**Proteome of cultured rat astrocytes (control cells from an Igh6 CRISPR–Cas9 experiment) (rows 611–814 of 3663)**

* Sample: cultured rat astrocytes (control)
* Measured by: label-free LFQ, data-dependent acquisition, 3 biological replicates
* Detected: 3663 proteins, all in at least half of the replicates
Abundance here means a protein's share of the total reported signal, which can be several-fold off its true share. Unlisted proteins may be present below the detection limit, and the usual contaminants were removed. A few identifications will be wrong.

| Rank | Gene | Name | Amount (%) |
| --- | --- | --- | --- |
| 611 | Gspt1 | G1 to S phase transition 1 | 0.029 |
| 612 | Raly | RCG37353, isoform CRA_b | 0.029 |
| 613 | Ipo9 | Importin 9 | 0.028 |
| 614 | Ube2v1 | Ubiquitin conjugating enzyme E2 V1 | 0.028 |
| 615 | Ilf3 | Interleukin enhancer-binding factor 3 | 0.028 |
| 616 | Ncbp1 | Nuclear cap-binding protein subunit 1 | 0.028 |
| 617 | Aimp1 | Aminoacyl tRNA synthetase complex-interacting multifunctional protein 1 | 0.028 |
| 618 | Uqcrc1 | Cytochrome b-c1 complex subunit 1, mitochondrial | 0.028 |
| 619 | Eif3i | Eukaryotic translation initiation factor 3 subunit I | 0.028 |
| 620 | Sf3a1 | Splicing factor 3A subunit 1 | 0.028 |
| 621 | Pafah1b1 | Platelet-activating factor acetylhydrolase IB subunit alpha | 0.028 |
| 622 | Lonp1 | Lon protease homolog, mitochondrial | 0.028 |
| 623 | Anp32e | Acidic leucine-rich nuclear phosphoprotein 32 family member E | 0.028 |
| 624 | Cope | Coatomer subunit epsilon | 0.028 |
| 625 | Idh3a | Isocitrate dehydrogenase [NAD] subunit alpha, mitochondrial | 0.028 |
| 626 | Nap1l4 | Nucleosome assembly protein 1-like 4 | 0.028 |
| 627 | Eif5b | Eukaryotic translation initiation factor 5B | 0.028 |
| 628 | Nudc | Nuclear migration protein nudC | 0.028 |
| 629 | Ruvbl2 | RuvB-like helicase | 0.028 |
| 630 | Ppid | Peptidyl-prolyl cis-trans isomerase D | 0.028 |
| 631 | Eif4h | Eukaryotic translation initiation factor 4H | 0.028 |
| 632 | Trap1 | Heat shock protein 75 kDa, mitochondrial | 0.028 |
| 633 | Rpl26 | Large ribosomal subunit protein uL24 | 0.028 |
| 634 | Ilf2 | Interleukin enhancer-binding factor 2 | 0.028 |
| 635 | Ahsa1 | Activator of 90 kDa heat shock protein ATPase homolog 1 | 0.028 |
| 636 | Umps |  | 0.028 |
| 637 | Bub3 | BUB3 mitotic checkpoint protein | 0.028 |
| 638 | Srm | Spermidine synthase | 0.028 |
| 639 | Cyb5r3 | NADH-cytochrome b5 reductase 3 | 0.027 |
| 640 | Ahnak2 |  | 0.027 |
| 641 | Cd81 | CD81 antigen | 0.027 |
| 642 | Eif3m | Eukaryotic translation initiation factor 3 subunit M | 0.027 |
| 643 | Lims1 | LIM and senescent cell antigen-like-containing domain protein | 0.027 |
| 644 | Lox | Protein-lysine 6-oxidase | 0.027 |
| 645 | Apex1 | DNA repair nuclease/redox regulator APEX1 | 0.027 |
| 646 | Rtraf | RNA transcription, translation and transport factor protein | 0.027 |
| 647 | Lamb1 | Laminin subunit beta-1 | 0.027 |
| 648 | Snu13 | NHP2-like protein 1 | 0.027 |
| 649 | Pabpc4 | Polyadenylate-binding protein | 0.027 |
| 650 | Psma4 | Proteasome subunit alpha type-4 | 0.027 |
| 651 | Psmd4 |  | 0.027 |
| 652 | Actr1a | Alpha-centractin | 0.027 |
| 653 | Cyfip1 | Cytoplasmic FMR1-interacting protein | 0.027 |
| 654 | Stt3a | Dolichyl-diphosphooligosaccharide--protein glycosyltransferase subunit STT3A | 0.027 |
| 655 | Dst | Dystonin | 0.027 |
| 656 | Pdha1 | Pyruvate dehydrogenase E1 component subunit alpha, somatic form, mitochondrial | 0.027 |
| 657 | Ncapg | Non-SMC condensin I complex, subunit G | 0.027 |
| 658 | Srrm2 | Serine/arginine repetitive matrix 2 | 0.027 |
| 659 | Smarcc1 | SWI/SNF related, matrix associated, actin dependent regulator of chromatin, subfamily c, member 1 | 0.027 |
| 660 | Arf4 | ADP-ribosylation factor 4 | 0.026 |
| 661 | Rab5c | small monomeric GTPase | 0.026 |
| 662 | Dnm1l | Dynamin-1-like protein | 0.026 |
| 663 | Rpl19 | Large ribosomal subunit protein eL19 | 0.026 |
| 664 | Pck2 | Phosphoenolpyruvate carboxykinase [GTP], mitochondrial | 0.026 |
| 665 | Tpd52l2 | Tumor protein D54 | 0.026 |
| 666 | Rap1b | Ras-related protein Rap-1b | 0.026 |
| 667 | Sqor | Sulfide:quinone oxidoreductase, mitochondrial | 0.026 |
| 668 | Ctps1 | CTP synthase | 0.026 |
| 669 | Psmb5 | Proteasome subunit beta type-5 | 0.026 |
| 670 | Atxn10 | Ataxin-10 | 0.026 |
| 671 | Sugt1 | Protein SGT1 homolog | 0.026 |
| 672 | Ywhah | 14-3-3 protein eta | 0.026 |
| 673 | Wdhd1 | WD repeat and HMG-box DNA-binding protein 1 | 0.026 |
| 674 | Rrm2 | Ribonucleoside-diphosphate reductase subunit M2 | 0.026 |
| 675 | Cryab | Alpha-crystallin B chain | 0.026 |
| 676 | Tor1aip1 | Torsin-1A-interacting protein 1 | 0.026 |
| 677 | Eif3g | Eukaryotic translation initiation factor 3 subunit G | 0.026 |
| 678 | Hnrnpdl | Heterogeneous nuclear ribonucleoprotein D-like | 0.025 |
| 679 | Prep | Prolyl endopeptidase | 0.025 |
| 680 | Psma3 | Proteasome subunit alpha type-3 | 0.025 |
| 681 | Tmed10 | Transmembrane emp24 domain-containing protein 10 | 0.025 |
| 682 | Rps21 | Small ribosomal subunit protein eS21 | 0.025 |
| 683 | Esyt1 | Extended synaptotagmin-1 | 0.025 |
| 684 | Stat1 | Signal transducer and activator of transcription | 0.025 |
| 685 | Park7 | Parkinson disease protein 7 homolog | 0.025 |
| 686 | Coro1b | Coronin-1B | 0.025 |
| 687 | Psph | Phosphoserine phosphatase | 0.025 |
| 688 | Magohb | Mago homolog B, exon junction complex subunit | 0.025 |
| 689 | Txnrd1 | Thioredoxin reductase 1, cytoplasmic | 0.025 |
| 690 | Cand2 | Cullin-associated NEDD8-dissociated protein 2 | 0.025 |
| 691 | Letm1 | Mitochondrial proton/calcium exchanger protein | 0.025 |
| 692 | Etfb | Electron transfer flavoprotein subunit beta | 0.025 |
| 693 | Nucb2 | Nucleobindin-2 | 0.025 |
| 694 | Asns | Asparagine synthetase [glutamine-hydrolyzing] | 0.025 |
| 695 | Ubap2l |  | 0.025 |
| 696 | Dynll1 | Dynein light chain 1, cytoplasmic | 0.025 |
| 697 | Atp5f1c | ATP synthase F(1) complex subunit gamma, mitochondrial | 0.025 |
| 698 | Crtap | Cartilage associated protein | 0.025 |
| 699 | Pdhb | Pyruvate dehydrogenase E1 component subunit beta, mitochondrial | 0.025 |
| 700 | Lig1 | DNA ligase 1 | 0.025 |
| 701 | Parp1 | Poly [ADP-ribose] polymerase 1 | 0.024 |
| 702 | Hspg2 | Heparan sulfate proteoglycan 2 | 0.024 |
| 703 | Tuba1c | Tubulin alpha-1C chain | 0.024 |
| 704 | Plaa | Phospholipase A-2-activating protein | 0.024 |
| 705 | Stat3 | Signal transducer and activator of transcription 3 | 0.024 |
| 706 | Ncapd2 | Condensin complex subunit 1 | 0.024 |
| 707 | Cox6b1 | Cytochrome c oxidase subunit 6B1 | 0.024 |
| 708 | Nop58 | Nucleolar protein 58 | 0.024 |
| 709 | Idh1 | Isocitrate dehydrogenase [NADP] cytoplasmic | 0.024 |
| 710 | Strap | Serine-threonine kinase receptor-associated protein | 0.024 |
| 711 | Srsf5 | Serine/arginine-rich splicing factor 5 | 0.024 |
| 712 | Nup93 | Nuclear pore complex protein Nup93 | 0.024 |
| 713 | Macroh2a1 | Core histone macro-H2A.1 | 0.024 |
| 714 | Nop56 | Nucleolar protein 56 | 0.024 |
| 715 | Fam111a | FAM111 trypsin like peptidase A | 0.024 |
| 716 | Ilk | Scaffold protein ILK | 0.024 |
| 717 | Rbmxrtl/Rbmxl1 | RNA-binding motif protein, X chromosome retrogene-like | 0.024 |
| 718 | Mat2a | S-adenosylmethionine synthase isoform type-2 | 0.024 |
| 719 | Abracl |  | 0.024 |
| 720 | Idi1 | Isopentenyl-diphosphate Delta-isomerase 1 | 0.024 |
| 721 | Dync1li1 | Cytoplasmic dynein 1 light intermediate chain 1 | 0.024 |
| 722 | Blvra | Biliverdin reductase A | 0.024 |
| 723 | Psmd7 | Proteasome 26S subunit, non-ATPase 7 | 0.024 |
| 724 | Eif6 | Eukaryotic translation initiation factor 6 | 0.024 |
| 725 | Emd | Emerin | 0.023 |
| 726 | Fkbp10 | peptidylprolyl isomerase | 0.023 |
| 727 | Farsb | Phenylalanine--tRNA ligase beta subunit | 0.023 |
| 728 | Anxa4 | Annexin A4 | 0.023 |
| 729 | Psmb6 | Proteasome subunit beta type-6 | 0.023 |
| 730 | Rbm39 | RNA-binding protein 39 | 0.023 |
| 731 | Tmed7 | Transmembrane emp24 domain-containing protein 7 | 0.023 |
| 732 | Smc3 | Structural maintenance of chromosomes protein 3 | 0.023 |
| 733 | Btf3 | Transcription factor BTF3 | 0.023 |
| 734 | Sec22b | Vesicle-trafficking protein SEC22b | 0.023 |
| 735 | Cndp2 | Cytosolic non-specific dipeptidase | 0.023 |
| 736 | Fkbp2 | Peptidyl-prolyl cis-trans isomerase | 0.023 |
| 737 | Etfa | Electron transfer flavoprotein subunit alpha, mitochondrial | 0.023 |
| 738 | Bgn | Biglycan | 0.023 |
| 739 | Acat1 | Acetyl-CoA acetyltransferase, mitochondrial | 0.023 |
| 740 | Pitrm1 | Presequence protease, mitochondrial | 0.023 |
| 741 | Aip | AH receptor-interacting protein | 0.023 |
| 742 | Snrpd1 |  | 0.023 |
| 743 | Tnks1bp1 | Tankyrase 1 binding protein 1 | 0.022 |
| 744 | Txndc17 | Thioredoxin domain-containing protein 17 | 0.022 |
| 745 | Kpna3 | Importin subunit alpha | 0.022 |
| 746 | Ckb | Creatine kinase B-type | 0.022 |
| 747 | Ssr1 | Translocon-associated protein subunit alpha | 0.022 |
| 748 | Gfap | Glial fibrillary acidic protein | 0.022 |
| 749 | Psma2 | Proteasome subunit alpha type-2 | 0.022 |
| 750 | Anxa11 | Annexin | 0.022 |
| 751 | Sec13 | Protein SEC13 homolog | 0.022 |
| 752 | Macf1 | Microtubule-actin crosslinking factor 1 | 0.022 |
| 753 | Fam120a | Family with sequence similarity 120 member A | 0.022 |
| 754 | Uso1 | General vesicular transport factor p115 | 0.022 |
| 755 | Cops2 | COP9 signalosome complex subunit 2 | 0.022 |
| 756 | Hdac1 | Histone deacetylase 1 | 0.022 |
| 757 | Rpl31 | Large ribosomal subunit protein eL31 | 0.022 |
| 758 | Eif3h | Eukaryotic translation initiation factor 3 subunit H | 0.022 |
| 759 | Plod3 | Multifunctional procollagen lysine hydroxylase and glycosyltransferase LH3 | 0.022 |
| 760 | Rps27l/Rps27 | Small ribosomal subunit protein eS27-like | 0.022 |
| 761 | Cd44 | CD44 antigen | 0.022 |
| 762 | Scrn1 | Secernin-1 | 0.022 |
| 763 | Cdc37 | Hsp90 co-chaperone Cdc37 | 0.022 |
| 764 | Pin1 | Peptidyl-prolyl cis-trans isomerase | 0.022 |
| 765 | Prps1 | Ribose-phosphate pyrophosphokinase 1 | 0.021 |
| 766 | Ehd2 | EH domain-containing protein 2 | 0.021 |
| 767 | Eif3k | Eukaryotic translation initiation factor 3 subunit K | 0.021 |
| 768 | Ddx6 | Probable ATP-dependent RNA helicase DDX6 | 0.021 |
| 769 | Dbnl | Drebrin-like protein | 0.021 |
| 770 | Man2a1 | Alpha-mannosidase 2 | 0.021 |
| 771 | Ppp6r3 | Protein phosphatase 6, regulatory subunit 3 | 0.021 |
| 772 | Srsf3 | Serine/arginine-rich splicing factor 3 | 0.021 |
| 773 | Txndc12 | Thioredoxin domain-containing protein 12 | 0.021 |
| 774 | Cops4 | COP9 signalosome complex subunit 4 | 0.021 |
| 775 | Aldh9a1 | 4-trimethylaminobutyraldehyde dehydrogenase | 0.021 |
| 776 | Ube2i | SUMO-conjugating enzyme UBC9 | 0.021 |
| 777 | Csnk2b | Casein kinase II subunit beta | 0.021 |
| 778 | Ctsb | Cathepsin B | 0.021 |
| 779 | Abcf2 | ATP binding cassette subfamily F member 2 | 0.021 |
| 780 | Sec24c | SEC24 homolog C, COPII coat complex component | 0.021 |
| 781 | Kpna4 | Importin subunit alpha | 0.021 |
| 782 | Aimp2 | Aminoacyl tRNA synthase complex-interacting multifunctional protein 2 | 0.02 |
| 783 | Banf1 | Barrier-to-autointegration factor | 0.02 |
| 784 | Thop1 | Thimet oligopeptidase | 0.02 |
| 785 | Kif4a | Kinesin-like protein | 0.02 |
| 786 | Mtch2 | Mitochondrial carrier 2 | 0.02 |
| 787 | Dlat | Dihydrolipoyllysine-residue acetyltransferase component of pyruvate dehydrogenase complex, mitochondrial | 0.02 |
| 788 | Anp32a | Acidic leucine-rich nuclear phosphoprotein 32 family member A | 0.02 |
| 789 | A0A0G2K3V4 |  | 0.02 |
| 790 | Mt-co2 | Cytochrome c oxidase subunit 2 | 0.02 |
| 791 | Ckap5 | Cytoskeleton-associated protein 5 | 0.02 |
| 792 | Ywhag | 14-3-3 protein gamma | 0.02 |
| 793 | Basp1 | Brain acid soluble protein 1 | 0.02 |
| 794 | Hsd17b4 | Peroxisomal multifunctional enzyme type 2 | 0.02 |
| 795 | Snrnp70 |  | 0.02 |
| 796 | Naa15 | N(alpha)-acetyltransferase 15, NatA auxiliary subunit | 0.02 |
| 797 | Pxn | Paxillin | 0.02 |
| 798 | Rcc1 | Regulator of chromosome condensation 1 | 0.02 |
| 799 | Septin9 | Septin 9 | 0.02 |
| 800 | Ogdh | 2-oxoglutarate dehydrogenase complex component E1 | 0.02 |
| 801 | Tm9sf3 | Transmembrane 9 superfamily member | 0.02 |
| 802 | Pafah1b2 | Platelet-activating factor acetylhydrolase IB subunit alpha2 | 0.02 |
| 803 | Cnpy2 | Canopy FGF signaling regulator 2 | 0.02 |
| 804 | Dnajb11 | DnaJ homolog subfamily B member 11 | 0.02 |
| 805 | Psmb3 | Proteasome subunit beta type-3 | 0.02 |
| 806 | Pgrmc1 | Membrane-associated progesterone receptor component 1 | 0.02 |
| 807 | Tp53 | Cellular tumor antigen p53 | 0.02 |
| 808 | Ncam1 | Neural cell adhesion molecule 1 | 0.02 |
| 809 | Top2b | DNA topoisomerase 2 | 0.02 |
| 810 | Niban2 | Protein Niban 2 | 0.02 |
| 811 | Eif1 | Eukaryotic translation initiation factor 1 | 0.02 |
| 812 | Ddx42 | ATP-dependent RNA helicase DDX42 | 0.02 |
| 813 | Ewsr1 | RNA-binding protein EWS | 0.02 |
| 814 | Rpl8 | Large ribosomal subunit protein uL2 | 0.019 |